**CAR 12:0;O**

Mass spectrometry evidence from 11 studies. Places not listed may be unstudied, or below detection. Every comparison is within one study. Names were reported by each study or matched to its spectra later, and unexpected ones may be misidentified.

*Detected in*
• blood plasma (Homo sapiens)	2 studies
• liver (Mus musculus)	2 studies
• cerebrospinal fluid (Homo sapiens)	1 study
• feces (Homo sapiens)	1 study
• clear cell renal cell carcinoma (Homo sapiens)	1 study
• kidney (Homo sapiens)	1 study
• epididymal adipose tissue (Mus musculus)	1 study
• cerebral cortex (Mus musculus)	1 study
• skeletal muscle (Mus musculus)	1 study
• liver tumor (Mus musculus)	1 study
• blood plasma (Rattus norvegicus)	1 study

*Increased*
• plasma of young adult volunteers; immediately after 90-minute run vs before run: 2-fold (n=19)
• plasma of young adult volunteers; 60 min after 90-minute run vs before run: 1.6-fold (n=19)
• feces of infants and young children; age 2 months vs birth: 1.5-fold (n=40)

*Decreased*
• embryos of Caenorhabditis elegans; parental P. vranovensis exposure vs parental E. coli HB101: 8.3-fold (n=2)
• feces of infants and young children; age 24 months vs birth: 4.9-fold (n=40)

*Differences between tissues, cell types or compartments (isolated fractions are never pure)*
• Homo sapiens; ccRCC tumour vs adjacent normal kidney, both sampled intraoperatively in vivo: 3.7-fold lower (n=5)